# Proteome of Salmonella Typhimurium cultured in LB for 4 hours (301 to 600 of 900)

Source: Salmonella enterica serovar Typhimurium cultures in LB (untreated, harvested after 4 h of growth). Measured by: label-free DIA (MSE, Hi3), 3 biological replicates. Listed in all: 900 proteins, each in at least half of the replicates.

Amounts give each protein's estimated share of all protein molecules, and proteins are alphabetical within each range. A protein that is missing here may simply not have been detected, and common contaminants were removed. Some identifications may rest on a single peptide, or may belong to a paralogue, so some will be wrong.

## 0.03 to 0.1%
Acetyl-coenzyme A carboxylase carboxyl transferase subunit beta (accD) [Q7CQ41]; Aconitate hydratase A (acnA) [Q8ZP52]; Acyl carrier protein (acpP) [P0A6B1]; Efflux pump membrane transporter (acrB) [Q8ZRA7]; Acetyl-coenzyme A synthetase (acs) [Q8ZKF6]; Alcohol dehydrogenase (adhP) [Q7CQI9]; Periplasmic L-asparaginase II (ansB) [Q7CPT7]; Arginine--tRNA ligase (argS) [P0CL51]; 3-dehydroquinate synthase (aroB) [P77980]; Phospho-2-dehydro-3-deoxyheptonate aldolase (aroG) [Q8ZQT2]; Shikimate kinase 1 (aroK) [P63601]; Arginine transport system (artI) [Q8XG72]; Aspartate--ammonia ligase (asnA) [Q8ZKW4]; Asparagine synthetase B (asnB) [Q8ZQY0].
Inducible lysine decarboxylase (cadA) [P0A1Z0]; Cobalt-precorrin-4 C(11)-methyltransferase (cbiF) [P0A2G9]; Probable cobalt-factor III C(17)-methyltransferase (cbiH) [Q05590]; Cobalt-precorrin-2 C(20)-methyltransferase (cbiL) [Q05593]; Curved DNA-binding protein (cbpA) [P63263]; Protein-glutamate methylesterase/protein-glutamine glutaminase (cheB) [P04042]; ATP-binding subunit of serine protease (clpA) [Q8ZQE3]; ATP-dependent Clp protease ATP-binding subunit ClpX (clpX) [Q8ZRC0]; Carboxy-S-adenosyl-L-methionine synthase (cmoA) [Q7CQC4]; Sigma factor-binding protein Crl (crl) [Q7CR52]; Carbon starvation protein (cstA) [Q8ZR28]; Peptidylprolyl isomerase (cypD) [Q8ZRB8]; Cysteine--tRNA ligase (cysS) [Q8ZR68]; D-alanyl-D-alanine carboxypeptidase_ penicillin-binding protein 5 (dacA) [Q8ZR02].
D-amino acid dehydrogenase (dadA) [Q8ZP17]; Aerobic C4-dicarboxylate transport protein (dctA) [P50334]; Periplasmic serine endoprotease DegP-like (degQ) [Q8ZLQ1]; Phosphopentomutase (deoB) [P63923]; GTPase Der (der) [Q9XCI8]; RNA polymerase-binding transcription factor DksA (dksA) [P0A1G5]; Anaerobic dimethyl sulfoxide reductase_ subunit A (dmsA) [Q8ZQD3]; Replicative DNA helicase DnaB (dnaB) [P0A1Q4]; Chaperone protein DnaJ (dnaJ) [P0A1G7]; 2-keto-3-deoxygluconate 6-phosphate aldolase (eda) [Q8ZNW4]; D-erythrose-4-phosphate dehydrogenase (epd) [Q7CPU5]; 3-hydroxydecanoyl-[acyl-carrier-protein] dehydratase (fabA) [P64105]; Beta-ketoacyl-[acyl-carrier-protein] synthase III (fabH) [O85139]; Fatty acid oxidation complex subunit alpha (fadB) [Q9L6L5].
3-oxoacyl-[acyl-carrier-protein] synthase I (fbaB) [Q7CQ97]; Signal recognition particle protein (ffh) [Q7CPZ7]; RNA polymerase sigma factor FliA (fliA) [P0A2E8]; Lysine-N-methylase (fliB) [Q56106]; Flagellar protein FliL (fliL) [P26417]; Flagellar motor switch protein FliM (fliM) [P26418]; Putative periplasmic binding transport protein (fliY) [H9L419]; Protein FliZ (fliZ) [P0A210]; Methionyl-tRNA formyltransferase (fmt) [Q8ZLM6]; Fumarate reductase subunit C (frdC) [P67638]; NAD(P)H-flavin reductase (fre) [Q9L6L9]; Esterase FrsA (frsA) [P37722]; Multiphosphoryl transfer protein (fruB) [P17127]; Ferritin (ftn) [Q8ZNU4].
Cell division ATP-binding protein FtsE (ftsE) [Q7CPJ6]; Cell division protein FtsX (ftsX) [Q8ZLF0]; Signal recognition particle receptor FtsY (ftsY) [Q8ZLE9]; Fumarate hydratase class I (fumB) [Q8ZKE2]; Fumarate hydratase class II (fumC) [Q8ZPL7]; UDP-glucose 4-epimerase (galE) [P22715]; UTP--glucose-1-phosphate uridylyltransferase (galF) [P0A2K7]; 5-keto-4-deoxy-D-glucarate aldolase (garL) [Q7CPQ8]; 2-hydroxy-3-oxopropionate reductase (garR) [Q8ZLV8]; Alpha-1_4 glucan phosphorylase (glgP) [Q8ZLG7]; Glucokinase (glk) [Q93IM5]; Bifunctional protein GlmU (glmU) [Q8ZKX0]; Periplasmic glycerophosphodiester phosphodiesterase (glpQ) [Q8ZNG7]; Glycine--tRNA ligase alpha subunit (glyQ) [Q8ZL95].
Glutathione oxidoreductase (gor) [Q8ZLD4]; Protein GrpE (grpE) [Q7CPZ4]; Glutaredoxin 2 (grxB) [Q7CQR3]; Glutathione synthetase (gshB) [P58580]; GMP synthase [glutamine-hydrolyzing] (guaA) [Q8ZN60]; Inosine-5'-monophosphate dehydrogenase (guaB) [Q8ZN59]; D-glucarate dehydratase (gudD) [Q8ZMD9]; DNA gyrase subunit A (gyrA) [P37411]; DNA gyrase subunit B (gyrB) [P0A2I3]; Glutamate-1-semialdehyde 2,1-aminomutase (hemL) [P0CL07]; Protein for a late step of protoheme IX synthesis (hemY) [Q8ZKV4]; Protein HflC (hflC) [Q7CP96]; GTPase HflX (hflX) [Q8ZKA5]; Histidine--tRNA ligase (hisS) [O52765].
Bifunctional protein HldE (hldE) [Q7CPR9]; ATP-dependent helicase (hrpA) [Q8ZP95]; ATP-dependent protease subunit HslV (hslV) [P0A271]; Integration host factor subunit beta (ihfB) [P64394]; Branched-chain-amino-acid aminotransferase (ilvE) [P0A1A5]; Translation initiation factor IF-1 (infA) [P69226]; Cysteine desulfurase IscS (iscS) [Q8ZN40]; Catalase-peroxidase (katG) [P17750]; Putative IclR family transcriptional repressor (kdgR) [Q8ZNZ7]; 3-deoxy-manno-octulosonate cytidylyltransferase (kdsB) [Q8ZQC0]; Maltoporin (lamB) [P26466]; NAD-dependent fermentative D-lactate dehydrogenase (ldhA) [Q8ZP91]; Elongation factor 4 (lepA) [P0A1W4]; LPS-assembly protein LptD (lptD) [Q8ZRW0].
LPS-assembly lipoprotein LptE (lptE) [Q8ZQZ7]; Autoinducer 2-binding protein LsrB (lsrB) [Q8ZKQ1]; NAD-dependent malic enzyme (maeA) [Q8ZPE8]; Maltose/maltodextrin import ATP-binding protein MalK (malK) [P19566]; Maltose operon periplasmic protein (malM) [P26478]; Mannose-specific enzyme IIC (manY) [Q7CQD8]; Glucans biosynthesis protein G (mdoG) [P67557]; Methionine--tRNA ligase (metG) [Q8ZNN4]; tRNA-2-methylthio-N(6)-dimethylallyladenosine synthase (miaB) [Q9RCI2]; Molybdenum cofactor biosynthesis protein B (moaB) [Q7CQW6]; Molybdate transporter (modA) [Q8ZQR7]; Molybdopterin molybdenumtransferase (moeA) [Q56066]; Periplasmic murein tripeptide transport protein (mppA) [Q8ZP68]; Mannitol-1-phosphate 5-dehydrogenase (mtlD) [Q8ZL67].
5'-methylthioadenosine/S-adenosylhomocysteine nucleosidase (mtnN) [P60217]; Chromosome partition protein MukB (mukB) [Q935S7]; UDP-N-acetylglucosamine 1-carboxyvinyltransferase (murA) [P65454]; UDP-N-acetylmuramoylalanine--D-glutamate ligase (murD) [Q8ZRU4]; UDP-N-acetylmuramoyl-L-alanyl-D-glutamate--2,6-diaminopimelate ligase (murE) [Q8ZRU7]; Glucosamine-6-phosphate deaminase (nagB) [Q8ZQX7]; Sugar Specific PTS family_ n-acetylglucosamine-specific enzyme IIABC (nagE) [Q8ZQX6]; Periplasmic nitrate reductase (napA) [Q8ZNH6]; Response regulator in two-component regulatory system with NarX (Or NarQ) (narL) [Q8ZP34]; Respiratory NADH dehydrogenase 2 (ndh) [Q8ZQ05]; N-ethylmaleimide reductase (nemA) [Q8ZPN7]; Oxygen-insensitive NAD(P)H nitroreductase (nfsB) [P15888]; Outer membrane protein assembly factor BamC (nlpB) [Q8ZN72]; Murein hydrolase activator NlpD (nlpD) [P40827].
Anaerobic ribonucleoside-triphosphate reductase (nrdD) [Q9L646]; NADH-quinone oxidoreductase subunit A (nuoA) [Q7CQ49]; NADH-quinone oxidoreductase subunit B (nuoB) [Q7CQ50]; NADH-quinone oxidoreductase subunit H (nuoH) [Q60010]; NADH-quinone oxidoreductase subunit I (nuoI) [Q7CQ51]; NADH dehydrogenase I chain L (nuoL) [Q8ZNE2]; Nucleoside permease (nupC) [Q8ZNA0]; Transcription antitermination protein NusB (nusB) [Q8ZRD3]; Outer membrane porin protein OmpD (ompD) [P37592]; Oligoribonuclease (orn) [P65599]; Transcriptional activator of ntrL protein (osmE) [Q7CQP3]; Hyperosmotically inducible periplasmic protein (osmY) [Q7CP68]; DNA topoisomerase 4 subunit A (parC) [P26973]; Poly(A) polymerase I (pcnB) [Q8ZRQ8].
Erythronate-4-phosphate dehydrogenase (pdxB) [P60802]; Pyridoxine 5'-phosphate synthase (pdxJ) [Q8ZN19]; Probable cytosol aminopeptidase (pepA) [Q8ZK29]; Aminopeptidase N (pepN) [Q8ZQ76]; Xaa-Pro dipeptidase (pepQ) [Q7CPD4]; Peptidase T (pepT) [P26311]; ATP-dependent 6-phosphofructokinase (pfkA) [P65692]; Pyruvate formate-lyase-activating enzyme (pflA) [Q8ZQD0]; Phenylalanine--tRNA ligase alpha subunit (pheS) [P67038]; Thiosulfate reductase electron transfer subunit PhsB (phsB) [P0A1I1]; Glycerol-3-phosphate acyltransferase (plsB) [Q8ZKH9]; Putative peptide maturation protein (pmbA) [Q7CP84]; NAD(P) transhydrogenase subunit alpha (pntA) [Q8ZPL0]; NAD(P) transhydrogenase subunit beta (pntB) [Q7CQK3].
DNA polymerase I (polA) [Q9F173]; Phosphoenolpyruvate carboxylase (ppc) [Q8ZKM0]; Peptidyl-prolyl cis-trans isomerase (ppiB) [Q8XFG8]; Peptidyl-prolyl cis-trans isomerase C (ppiC) [P0A265]; Peptide chain release factor 2 (prfB) [P0A289]; Oligopeptidase A (prlC) [P27237]; RNA chaperone ProQ (proQ) [P60317]; Phage shock protein (pspA) [Q8ZP60]; Phosphate-binding protein PstS (pstS) [Q8ZKX5]; Adenylosuccinate lyase (purB) [Q8ZPZ6]; Phosphoribosylaminoimidazole-succinocarboxamide synthase (purC) [P65889]; Amidophosphoribosyltransferase (purF) [Q8ZNC2]; Formyltetrahydrofolate deformylase (purU) [Q8ZP42]; RNA polymerase-associated protein RapA (rapA) [Q8ZRV8].
Ribose import binding protein RbsB (rbsB) [P0A2C5]; (P)ppGpp synthetase I (relA) [Q8ZME2]; Lipopolysaccharide core biosynthesis protein (rfaQ) [H9L449]; dTDP-glucose 4,6-dehydratase (rfbB) [P26391]; Glucose-1-phosphate cytidylyltransferase (rfbF) [P26396]; Protein RfbI (rfbI) [P26395]; CDP-abequose synthase (rfbJ) [P0A1P4]; Phosphomannomutase (rfbK) [P26405]; Putative cytoplasmic protein (rhuM) [Q8ZL31]; Riboflavin synthase_ alpha chain (ribE) [Q8ZPP1]; Glucose-1-phosphate thymidylyltransferase (rmlA) [P26393]; Cytoskeleton protein RodZ (rodZ) [Q8ZN53]; Small ribosomal subunit protein uS15 (rpsO) [P66431]; Protein translocase subunit SecA (secA) [Q8ZRT7].
Protein translocase subunit SecD (secD) [Q8ZRD7]; Protein-export membrane protein SecG (secG) [Q7CPQ0]; Negative modulator of initiation of replication (seqA) [Q7CQY1]; Transcriptional regulator SlyA (slyA) [P40676]; Outer membrane lipoprotein SlyB (slyB) [P0A1X0]; Inositol phosphate phosphatase SopB (sopB) [O30916]; Biosynthetic arginine decarboxylase (speA) [P60659]; Spermidine N1-acetyltransferase (speG) [Q8ZPJ3]; ATP-dependent RNA helicase SrmB (srmB) [Q8ZMX7]; Protein-arginine N-acetylglucosaminyltransferase SseK2 (sseK2) [Q8ZNP4]; Putative dehydrogenases and related proteins (STM1133) [Q8ZQ31]; Putative chemotaxis signal transduction protein (STM2314) [Q8ZNE6]; Putative iron-dependent peroxidase (STM2446) [Q7CQ27]; Putative methyl-accepting chemotaxis protein (STM3152) [Q8ZM14].
Putative L-asparaginase (STM3598) [Q8ZLD3]; Putative sugar kinases (STM3600) [Q8ZLD1]; L-talarate/galactarate dehydratase (STM3697) [Q8ZL58]; Putative cytochrome c peroxidase (STM3820) [Q7CPE9]; Putative NAD-dependent aldehyde dehydrogenase (STM4519) [Q8ZJZ3]; Putative PTS permease (STM4536) [Q8ZJY1]; Putative glucosamine-fructose-6-phosphate aminotransferase (STM4539) [Q8ZJX8]; Nus factor SuhB (suhB) [P58537]; Methyl-accepting chemotaxis citrate transducer (tcp) [Q02755]; Tol protein_ membrane spanning protein (tolA) [Q8ZQT6]; Periplasmic trehalase (treA) [Q8ZP20]; Tryptophan--tRNA ligase (trpS) [P0A2P2]; Thioredoxin 1 (trxA) [P0AA28]; Tyrosine--tRNA ligase (tyrS) [Q7CQK7].
Ubiquinone/menaquinone biosynthesis C-methyltransferase UbiE (ubiE) [P0A2K5]; Uridine phosphorylase (udp) [P0A1F6]; sn-glycerol-3-phosphate-binding periplasmic protein UgpB (ugpB) [Q7CPK0]; Ribonuclease R (vacB) [Q7CP94]; UDP-N-acetyl-D-mannosamine dehydrogenase (wecC) [Q9L6R4]; dTDP-4-amino-4_6-dideoxygalactose transaminase (wecE) [Q9L6R0]; ECA polysaccharide chain length modulation protein (wzzE) [O33789]; Putative pectinesterase (ybhC) [Q8ZQR3]; UPF0227 protein YcfP (ycfP) [P67366]; Ribosome-binding ATPase YchF (ychF) [Q7CQE8]; Putative oxoacyl-(Acyl carrier protein) reductase (yciK) [Q7CQG2]; NADP-dependent 3-hydroxy acid dehydrogenase YdfG (ydfG) [P69936]; Putative periplasmic protein (ydgA) [Q8ZPL8]; Putative oxidoreductase (ydgJ) [Q8ZPM0].
Putative oxidoreductase (ydjA) [Q7CQP4]; Uncharacterized lipoprotein YedD (yedD) [Q06399]; Nucleoid-associated protein YejK (yejK) [P67714]; UPF0304 protein YfbU (yfbU) [P60817]; Uncharacterized Nudix hydrolase YfcD (yfcD) [P65559]; Outer membrane protein assembly factor BamD (yfiO) [Q8ZMW8]; Putative nucleotide binding (ygdH) [Q8ZMD2]; tRNA-modifying protein YgfZ (ygfZ) [Q8ZM80]; Putative cytoplasmic protein (yggL) [Q8ZM41]; Pyridoxal phosphate homeostasis protein (yggS) [Q8ZM47]; Putative oxidoreductase (yghA) [Q8ZM09]; Putative ABC superfamily transport protein (yhbG) [Q7CPN9]; Glyoxalase (yhbL) [Q8ZLR6]; Putative oxidoreductase (yhdH) [Q7CPM2].
Putative rhodanese-related sulfurtransferases (yibN) [Q7CPH6]; Probable endoribonuclease YicC (yicC) [Q7CPH3]; Membrane protein insertase YidC (yidC) [Q8ZKY4]; Putative inner membrane protein (yjiH) [Q8ZJZ7]; Putative enzyme (yniC) [Q8ZPT7]; Putative ABC superfamily transport protein (yrbC) [Q7CPP3]; Cell division protein ZapD (zapD) [P67693]; Glucose-6-phosphate 1-dehydrogenase (zwf) [Q8ZNW2].

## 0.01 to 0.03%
Aerotaxis sensor receptor (aer) [Q8ZLX8]; Alkyl hydroperoxide reductase subunit F (ahpF) [P19480]; Aldehyde dehydrogenase B (aldB) [Q8ZL72]; Iron-sulfur cluster carrier protein (apbC) [Q8ZNN5]; 2',3'-cyclic-nucleotide 2'-phosphodiesterase/3'-nucleotidase (cpdB) [P26265]; Response reguator in two-component regulatory system with CpxA (cpxR) [Q8ZKR6]; Dual-action ribosomal maturation protein DarP (darP) [P60829]; Coenzyme A biosynthesis bifunctional protein CoaBC (dfp) [Q8ZL47]; Beta sliding clamp (dnaN) [P26464]; Thiol:disulfide interchange protein DsbA (dsbA) [P0A2H9]; Flagellar motor switch protein FliG (fliG) [P0A1J9]; Galactokinase (galK) [P22713]; Aldose 1-epimerase (galM) [Q8ZQS1]; Glyoxylate/hydroxypyruvate reductase A (ghrA) [Q8ZQ30]; Glucose-1-phosphate adenylyltransferase (glgC) [P05415]; Transcriptional repressor of the glp operon (glpR) [Q8ZLH6]; Histidine biosynthesis bifunctional protein HisB (hisB) [P10368].
4-hydroxyphenylacetate catabolism protein (hpaE) [Q8ZQ48]; Chaperone protein HscA (hscA) [Q8ZN42]; Protease HtpX (htpX) [P65817]; Histidine ammonia-lyase (hutH) [Q8ZQQ9]; Arabinose 5-phosphate isomerase KdsD (kdsD) [Q8ZLS1]; Penicillin-binding protein activator LpoB (lpoB) [Q8ZQ08]; Glucans biosynthesis protein D (mdoD) [Q8ZPB3]; DNA mismatch repair protein MutS (mutS) [P0A1Y0]; Nicotinate-nucleotide pyrophosphorylase [carboxylating] (nadC) [P30012]; Outer membrane porin C (ompC) [P0A263]; Outer membrane porin F (ompF) [P37432]; Plasmid partition protein B (parB) [Q93GQ7]; Peptidase B (pepB) [Q9RF52]; Peptide chain release factor 3 (prfC) [Q56121]; Phosphatidylserine decarboxylase proenzyme (psd) [Q8ZKB1]; Bifunctional purine biosynthesis protein PurH (purH) [P26978]; Quinone oxidoreductase (qor) [P40783].
Ribosome-binding factor A (rbfA) [Q8ZLT1]; Type III restriction-modification enzyme StyLTI Res subunit (res) [P40815]; SPI-1 type 3 secretion system translocon protein SctE (sctE1) [Q56019]; Succinate dehydrogenase hydrophobic membrane anchor subunit (sdhD) [Q7CQX5]; Sulfurtransferase (sseA) [Q8ZN45]; Putative outer membrane protein (STM1131) [Q8ZQ33]; Putative thiol peroxidase (STM1667) [Q8ZP80]; Putative NAD-dependent aldehyde dehydrogenase (STM4421) [Q8ZK61]; Threonine synthase (thrC) [Q8ZS18]; Uronate isomerase (uxaC) [Q8ZM23]; Lipoprotein (vacJ) [Q7CQ32]; Exodeoxyribonuclease III (xthA) [P0A1A9]; GTP cyclohydrolase 1 type 2 homolog (ybgI) [P67270]; Putative periplasmic protein (ybiS) [Q7CQV7]; Probable transcriptional regulatory protein YebC (yebC) [P67179]; Putative GAF domain-containing protein (yebR) [Q8ZNZ5]; Putative aminotransferase (Ortho) (yfbQ) [Q7CQ47].
Putative tRNA/rRNA methyltransferase (yfiF) [Q7CQ04]; Lipopolysaccharide export system protein LptA (yhbN) [Q8ZLR9]; Putative glutathione S-transferase (yibF) [Q8ZL68].